# RUSF1 – RUS family member 1 in Homo sapiens [Q96GQ5] (entries 1 to 264 of 529)

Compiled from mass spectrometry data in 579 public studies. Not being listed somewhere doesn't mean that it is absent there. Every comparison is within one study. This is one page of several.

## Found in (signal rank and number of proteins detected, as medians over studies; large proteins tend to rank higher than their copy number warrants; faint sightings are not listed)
head and neck squamous cell carcinoma tumor — no. 230 of 9200 (1 study)
differentiated neural progenitor cells — no. 980 of 5900 (1 study)
bile duct — no. 900 of 4600 (1 study)
exocrine pancreas — no. 1100 of 5800 (2 studies, 1000 to 1100)
iPSC-derived dopaminergic neurons — no. 1400 of 8800 (1 study)
iPSC-derived cardioids — no. 1000 of 4600 (1 study)
intestinal organoid monolayers (Homo sapiens with microbial community) — no. 1200 of 6300 (1 study)
pancreatic islets — no. 1200 of 5800 (2 studies, 1100 to 1300)
skeletal muscle fibers — no. 790 of 2100 (4 studies, 660 to 1000)
prefrontal cortex — no. 1600 of 8500 (1 study)
U1 cells (Homo sapiens with Human immunodeficiency virus 1) — no. 1400 of 6400 (1 study)
colorectal cancer organoids — no. 1400 of 6200 (1 study)
temporal cortex — no. 1300 of 4800 (2 studies, 1100 to 1500)
induced hepatocytes — no. 1600 of 5900 (1 study)
mesangial cells — no. 1700 of 6800 (1 study)
breast tumor — no. 1600 of 5700 (2 studies, 1400 to 1800)
white matter — no. 1700 of 6900 (1 study)
articular chondrocytes — no. 1800 of 7200 (1 study)
midbrain organoids — no. 1700 of 6300 (1 study)
A-498 cells — no. 1800 of 7400 (1 study)
JJN-3 cells — no. 2000 of 8400 (1 study)
synovial membrane — no. 1800 of 7000 (1 study)
prostate cancer organoids — no. 1900 of 7100 (1 study)
thyroid — no. 980 of 1900 (1 study)
diffuse intrinsic pontine glioma cells — no. 1400 of 3800 (1 study)
Purkinje cells — no. 1300 of 3400 (1 study)
exocrine pancreas parenchyma — no. 1800 of 5900 (1 study)
valve interstitial cells — no. 2000 of 7600 (1 study)
temporal artery — no. 1500 of 4200 (1 study)
astrocytes (Homo sapiens with Human immunodeficiency virus 1 with Severe acute respiratory syndrome coronavirus 2) — no. 1800 of 5600 (1 study)
granulosa cells — no. 1600 of 4600 (3 studies, 1600 to 2000)
Calu-3 cells — no. 2100 of 7400 (2 studies)
TT cells — no. 2200 of 8100 (1 study)
cerebellum — no. 1400 of 3300 (2 studies, 1400 to 1500)
iPSC-derived neural cells — no. 2200 of 8300 (1 study)
astrocytes (Homo sapiens with Severe acute respiratory syndrome coronavirus 2) — no. 1800 of 5600 (1 study)
lung — no. 2200 of 7300 (4 studies, 1700 to 3900)
Calu-3 cells (Homo sapiens with Severe acute respiratory syndrome coronavirus 2) — no. 2200 of 7400 (4 studies, 1700 to 2300)
AML blasts — no. 1900 of 5800 (2 studies, 1400 to 2500)
PSN1 cells — no. 2400 of 8900 (1 study)
cultured adipocytes — no. 2000 of 6000 (1 study)
hepatic stellate cells — no. 2000 of 6400 (1 study)
cortical organoids — no. 1800 of 4900 (4 studies, 1600 to 1800)
entorhinal cortex — no. 1800 of 4800 (1 study)
germinal vesicle oocytes — no. 2000 of 6000 (1 study)
Huh7 cells (Homo sapiens with SARS coronavirus) — no. 2100 of 6500 (1 study)
prostate tumor orthograft (Homo sapiens with Mus musculus) — no. 1400 of 3000 (1 study)
craniopharyngioma — no. 1600 of 3600 (1 study)
iPSC-derived midbrain dopaminergic neurons — no. 2200 of 6800 (2 studies, 1900 to 2500)
2-cell embryo — no. 2100 of 6100 (1 study)
CA1 region of hippocampus — no. 1900 of 5300 (1 study)
WM239A cells — no. 2300 of 7200 (1 study)
NUGC-4 cells — no. 1300 of 2300 (1 study)
KM12C cells — no. 2200 of 6800 (1 study)
sperm — no. 2200 of 6800 (2 studies, 2100 to 2400)
colon — no. 2000 of 5600 (2 studies, 1700 to 2400)
perirhinal cortex — no. 1900 of 4900 (1 study)
A549 cells (Homo sapiens with Simian adenovirus Y25 with Severe acute respiratory syndrome coronavirus 2) — no. 2200 of 6400 (1 study)
paraganglioma — no. 1600 of 3500 (1 study)
pancreas — no. 1800 of 4500 (5 studies, 1400 to 3100)
substantia nigra — no. 1900 of 5000 (2 studies, 1800 to 2100)
MRC-5 cells (Homo sapiens with Simian adenovirus Y25 with Severe acute respiratory syndrome coronavirus 2) — no. 2100 of 5900 (1 study)
Huh7 cells (Homo sapiens with MERS coronavirus) — no. 2300 of 6900 (1 study)
astrocytes — no. 2100 of 5600 (1 study)
KURAMOCHI cells — no. 2000 of 5100 (1 study)
D283 Med cells — no. 2700 of 9600 (1 study)
MRC-5 cells — no. 2100 of 5900 (1 study)
cardiac microtissue — no. 1600 of 3300 (1 study)
OVSAHO cells — no. 2000 of 5000 (1 study)
NB1 cells — no. 2600 of 8300 (2 studies, 1900 to 3300)
brainstem — no. 1800 of 4000 (1 study)
MKN45 cells — no. 1400 of 2400 (1 study)
olfactory bulb — no. 1700 of 3300 (1 study)
proximal tubular epithelial cells — no. 2300 of 6400 (1 study)
MNT-1 cells — no. 2200 of 5800 (2 studies, 1500 to 2900)
NCI-H1568 cells — no. 2500 of 7200 (1 study)
prostate cancer cells — no. 2700 of 8400 (2 studies, 1800 to 3500)
RPMI-8226 cells — no. 2300 of 6200 (2 studies, 2200 to 2400)
451Lu cells — no. 1800 of 4000 (1 study)
pancreatic tumor — no. 2700 of 8200 (2 studies, 2100 to 3200)
MEL202 R625G-DEG cells — no. 2600 of 7900 (1 study)
pleura — no. 2200 of 5500 (1 study)
SH-SY5Y cells — no. 2600 of 7500 (11 studies, middle half 2300 to 3700)
MFM223 and MDA-MB-231 cells — no. 2500 of 6900 (1 study)
liver metastasis — no. 2500 of 7000 (1 study)
NCI-H929 cells — no. 2800 of 8500 (1 study)
HMC3 cells — no. 2700 of 8100 (2 studies, 2400 to 3000)
AML cells — no. 2300 of 6000 (3 studies, 1900 to 3300)
skin mast cells — no. 1600 of 2900 (1 study)
SU.86.86 cells — no. 2700 of 7900 (1 study)
NCI-H2030 cells — no. 2300 of 5600 (2 studies, 2100 to 2400)
BE(2)-C cells — no. 2600 of 7400 (1 study)
adipose tissue mast cells — no. 1700 of 3000 (1 study)
A375 cells — no. 2400 of 6000 (9 studies, middle half 1700 to 3200)
T47D cells — no. 2400 of 5900 (3 studies, 2000 to 3700)
hTERT-BJ-5ta fibroblasts — no. 1500 of 2300 (1 study)
mobilized peripheral blood CD34+ cells — no. 2800 of 8300 (1 study)
NCI-H660 cells — no. 3000 of 9500 (1 study)
OV231 cells — no. 2600 of 7200 (1 study)
interventricular septum — no. 2300 of 5400 (1 study)
leukemic stem/progenitor cells — no. 2800 of 7800 (1 study)
retinal pigment epithelium — no. 2600 of 7100 (1 study)
pericytes — no. 2500 of 6500 (1 study)
bone marrow plasma cells — no. 2200 of 4900 (2 studies, 2100 to 2300)
BT-20 cells — no. 2800 of 8100 (1 study)
olfactory mucosa — no. 1800 of 3300 (1 study)
thoracic aorta — no. 2600 of 6800 (1 study)
KM12SM cells — no. 2600 of 6700 (1 study)
iPSC-derived retinal pigment epithelium — no. 2800 of 7600 (1 study)
chronic lymphocytic leukemia cells — no. 2000 of 4000 (2 studies, 1400 to 2600)
brain — no. 2200 of 4900 (4 studies, 1100 to 2900)
skin fibroblasts — no. 2400 of 5700 (3 studies, 1900 to 4000)
esophagus — no. 2500 of 5900 (2 studies, 1800 to 3100)
H460 cells — no. 2600 of 6500 (1 study)
SK-MEL-2 cells — no. 2600 of 6600 (1 study)
T cells — no. 2300 of 5300 (2 studies, 2300 to 2400)
temporal lobe — no. 2000 of 3800 (1 study)
hepatocytes — no. 2100 of 4300 (6 studies, 1600 to 2400)
telencephalic organoids — no. 2500 of 5900 (1 study)
nasal mucosa — no. 2100 of 4000 (1 study)
iPSC-derived neuronal cells — no. 2900 of 7600 (1 study)
jejunal enterocytes — no. 2600 of 6200 (1 study)
HMy2.C1R cells — no. 2900 of 7700 (1 study)
fibroblasts — no. 2700 of 6800 (5 studies, 1900 to 4400)
CD4+ CAR-T cells — no. 2400 of 5100 (1 study)
cerebral organoids — no. 2700 of 6800 (5 studies, 2400 to 2900)
iPSC-derived astrocytes — no. 2700 of 6800 (4 studies, 1800 to 3100)
MUTZ-3 cells — no. 2100 of 4200 (1 study)
iPSC-derived neurons — no. 2900 of 7500 (4 studies, 1300 to 5200)
placenta barrier model — no. 2800 of 7000 (1 study)
HepAD38 cells — no. 2200 of 4400 (1 study)
LGG275 astrocytoma cells — no. 2400 of 5300 (1 study)
transplanted colon organoids — no. 2300 of 4700 (1 study)
MEG-01 cells — no. 2900 of 7300 (2 studies, 2500 to 3200)
anterior lens capsule — no. 2500 of 5500 (1 study)
A549-hACE2 cells — no. 2700 of 6700 (1 study)
bladder cancer cell lines — no. 2400 of 4900 (1 study)
cerebral cortex — no. 2500 of 5600 (3 studies, 1300 to 2700)
A2780 cells — no. 2400 of 4900 (1 study)
A673 cells — no. 2600 of 5900 (2 studies, 1900 to 3400)
WI-38 cells — no. 1700 of 2500 (1 study)
MDA-MB-415 cells — no. 2200 of 4000 (1 study)
ovarian tumor — no. 2900 of 7300 (3 studies, 2600 to 3400)
iPSC-derived cortical neurons — no. 2500 of 5500 (2 studies, 2100 to 3000)
peripheral blood AML blasts — no. 2500 of 5500 (1 study)
occipital artery — no. 2200 of 4200 (1 study)
rectal cancer — no. 2200 of 4000 (1 study)
frontal cortex — no. 2200 of 4100 (3 studies, 2200 to 3000)
SK-N-BE(2) cells — no. 3000 of 7600 (1 study)
hippocampus — no. 2400 of 5000 (2 studies, 2100 to 2800)
A549-hACE2 cells (Homo sapiens with Severe acute respiratory syndrome coronavirus 2) — no. 2800 of 6700 (1 study)
H4 cells — no. 2500 of 5100 (1 study)
gastric cancer cell lines — no. 3000 of 7500 (1 study)
adrenal gland — no. 2900 of 6900 (2 studies, 1400 to 4300)
bone marrow mesenchymal stromal cells — no. 2400 of 4800 (2 studies, 2100 to 2700)
U937 cells — no. 2700 of 6100 (4 studies, 1300 to 3700)
pancreatic neuroendocrine neoplasm — no. 2900 of 7000 (1 study)
pericytes (Homo sapiens with Human immunodeficiency virus 1 with Severe acute respiratory syndrome coronavirus 2) — no. 2800 of 6500 (1 study)
CD34+ bone marrow cells — no. 2200 of 4100 (1 study)
LNCaP cells — no. 2700 of 6100 (6 studies, 1600 to 3900)
glioblastoma cells — no. 3300 of 8700 (2 studies, 3000 to 3600)
Caco-2 cells (Homo sapiens with Severe acute respiratory syndrome coronavirus 2) — no. 2800 of 6300 (2 studies, 2200 to 3300)
BT-549 cells — no. 2900 of 7000 (1 study)
pericytes (Homo sapiens with Severe acute respiratory syndrome coronavirus 2) — no. 2900 of 6500 (1 study)
A549-ACE2 cells (Homo sapiens with Severe acute respiratory syndrome coronavirus 2) — no. 2800 of 6300 (1 study)
TEX cells — no. 2900 of 6800 (1 study)
Hs 578T cells — no. 2700 of 5600 (2 studies, 1600 to 3800)
SW1463 cells — no. 3300 of 8600 (1 study)
NIH:OVCAR-3 cells — no. 2500 of 4900 (1 study)
143B cells — no. 2400 of 4500 (1 study)
HAP1 cells — no. 3100 of 7100 (6 studies, 2600 to 4500)
LS1034 cells — no. 3200 of 7900 (1 study)
bone marrow stromal stem cells — no. 2200 of 3700 (1 study)
primary hepatocytes — no. 2700 of 5400 (2 studies, 2100 to 3200)
SK-OV-3 cells — no. 2600 of 4900 (2 studies, 2000 to 3100)
glioblastoma primary cells — no. 2100 of 3200 (1 study)
skin — no. 2700 of 5200 (3 studies, 2200 to 3400)
A549 cells — no. 3000 of 6700 (20 studies, middle half 2600 to 3600)
ARPE-19 cells — no. 3400 of 8300 (1 study)
MCF7 and T47D cells — no. 3200 of 7400 (1 study)
cultured cancer cells — no. 3400 of 8300 (1 study)
Caco-2 cells — no. 2700 of 5200 (3 studies, 1800 to 3300)
hepatocyte spheroids — no. 2200 of 3700 (1 study)
A549 cells (Homo sapiens with Influenza A virus) — no. 3500 of 8800 (2 studies, 2600 to 4400)
OVCAR-3 cells — no. 3500 of 8700 (2 studies, 2300 to 4700)
SiHa cells (Homo sapiens with Human papillomavirus type 16) — no. 2300 of 3900 (1 study)
jejunal mucosa — no. 3000 of 6400 (1 study)
SW480 cells — no. 3200 of 7400 (6 studies, 2700 to 4600)
KYSE-270 cells — no. 3400 of 8300 (1 study)
liver — no. 2600 of 4900 (12 studies, middle half 2100 to 2900)
liver spheroids — no. 2900 of 5900 (1 study)
Jurkat cells — no. 3300 of 7500 (9 studies, middle half 2800 to 3900)
mitral valve — no. 2100 of 3000 (1 study)
induced neurons — no. 3300 of 7600 (3 studies, 2500 to 4500)
LPS141 cells — no. 3100 of 6600 (1 study)
cardiac organoids — no. 2400 of 3900 (1 study)
KM12 cells — no. 2500 of 4300 (1 study)
UPMD2 cells — no. 2200 of 3200 (1 study)
JHOC-5 cells — no. 3200 of 6900 (2 studies, 2400 to 4000)
BT-474 cells — no. 3400 of 7700 (2 studies, 3100 to 3700)
brain organoids (Homo sapiens with Oropouche virus) — no. 2800 of 5200 (1 study)
K562 cells — no. 3300 of 7300 (9 studies, middle half 3200 to 4100)
skin tumor — no. 3100 of 6500 (1 study)
cancer-associated fibroblasts — no. 3200 of 6700 (2 studies, 2200 to 4200)
lentoid bodies — no. 3700 of 8700 (1 study)
medulloblastoma — no. 3400 of 7700 (2 studies, 2800 to 4100)
blood platelets — no. 2500 of 4100 (1 study)
metastatic pancreatic ductal adenocarcinoma tumor — no. 3300 of 7000 (1 study)
iPSC-derived endothelial cells — no. 3300 of 6700 (1 study)
bone marrow mesenchymal stem cells — no. 2500 of 4000 (1 study)
jejunal enteroids — no. 3300 of 6700 (1 study)
3D bone model — no. 2300 of 3300 (1 study)
HCT116 cells — no. 3500 of 7600 (10 studies, middle half 3400 to 3900)
MKL-1 cells (Homo sapiens with Merkel cell polyomavirus) — no. 2500 of 3900 (1 study)
blood neutrophils — no. 2700 of 4400 (4 studies, 1800 to 3100)
Huh7 cells (Homo sapiens with Severe acute respiratory syndrome coronavirus 2) — no. 3500 of 7600 (1 study)
lung tumor — no. 3100 of 5700 (4 studies, 1800 to 4200)
RCC4 cells — no. 3200 of 6300 (1 study)
pancreatic stroma — no. 3000 of 5300 (1 study)
MelJuso cells — no. 2400 of 3400 (1 study)
MDA-MB-231 cells — no. 3400 of 7000 (9 studies, middle half 3200 to 3600)
MIA PaCa-2 cells — no. 3400 of 6900 (4 studies, 2500 to 4000)
dentate gyrus — no. 2900 of 4900 (1 study)
NCI-H292 cells — no. 3200 of 6000 (1 study)
melanoma — no. 3500 of 7400 (2 studies, 2700 to 4300)
N/TERT-1 keratinocytes — no. 3400 of 6900 (1 study)
HepG2 cells — no. 3700 of 7800 (12 studies, middle half 3100 to 4400)
H441 cells — no. 3600 of 7700 (2 studies, 3300 to 4000)
neural stem cells — no. 3800 of 8400 (2 studies, 3500 to 4100)
MM.1S cells — no. 3100 of 5400 (5 studies, 2800 to 4100)
HCC1937 cells — no. 2700 of 4100 (1 study)
peripheral blood leukemia cells — no. 3100 of 5600 (3 studies, 2600 to 3400)
A549 cells (Homo sapiens with Human adenovirus C serotype 5) — no. 3100 of 5600 (1 study)
hippocampal graft (Homo sapiens with Mus musculus) — no. 3700 of 7600 (1 study)
A549-ACE2 cells — no. 3200 of 6000 (2 studies, 2700 to 3800)
PC-3 cells — no. 3600 of 7500 (5 studies, 2900 to 4400)
T24 cells — no. 3700 of 7700 (2 studies, 3400 to 4000)
mesenchymal stem cells — no. 3500 of 6900 (2 studies, 3200 to 3800)
IMR-90 cells — no. 3600 of 7500 (1 study)
SEM cells — no. 3800 of 8100 (1 study)
22Rv1 cells — no. 3300 of 6000 (3 studies, 3200 to 3500)
SK-BR-3 cells — no. 2800 of 4400 (2 studies, 2200 to 3400)
SNU-C5 cells (Homo sapiens with Escherichia coli) — no. 4100 of 9100 (1 study)
fibroblasts (Homo sapiens with Human betaherpesvirus 5) — no. 3500 of 6900 (1 study)
iPSC-derived cardiomyocytes — no. 3400 of 6400 (4 studies, 1900 to 3800)
LS180 cells — no. 4500 of 11000 (1 study)
Ishikawa cells — no. 3100 of 5400 (2 studies, 2500 to 3800)
CD8+ CAR-T cells — no. 3400 of 6400 (1 study)
THP-1 cells — no. 3400 of 6200 (5 studies, 2700 to 4400)
ovarian carcinoma — no. 2900 of 4400 (1 study)
iPSC-derived midbrain progenitor cells — no. 3500 of 6700 (1 study)
colorectal tumor — no. 4300 of 10000 (1 study)
kidney cortex — no. 3400 of 6200 (1 study)
SNU-C5 cells — no. 3900 of 8000 (1 study)
dermal fibroblasts — no. 3300 of 5700 (4 studies, 1800 to 3400)
GP2d cells — no. 3400 of 6200 (1 study)
naive T cells — no. 3200 of 5400 (1 study)
gingival fibroblasts (Homo sapiens with Human alphaherpesvirus 1) — no. 3100 of 5200 (1 study)
MCF-7 cells — no. 3700 of 7300 (12 studies, middle half 3000 to 4200)
iPSC-derived macrophages — no. 4200 of 9100 (1 study)
breast — no. 3400 of 5900 (1 study)
kidney — no. 3200 of 5400 (2 studies, 2300 to 4100)
SCaBER cells — no. 3200 of 5400 (1 study)
glioma stem cells — no. 4100 of 8500 (2 studies, 3300 to 4900)